# Impdh1 Inosine-5-monophosphate dehydrogenase in Cricetulus griseus [G3GZ89]

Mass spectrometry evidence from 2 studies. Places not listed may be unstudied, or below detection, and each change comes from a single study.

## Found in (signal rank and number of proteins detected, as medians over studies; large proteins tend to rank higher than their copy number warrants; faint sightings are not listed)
CHO-K1 cells [#390 of 910 (1 study)]
CHO cells [#830 of 1200 (1 study)]

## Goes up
CHO-K1 cells from 2 L bioreactor fed-batch cultivations; day 7 vs day 3 of fed-batch cultivation: 2.2x (n=3)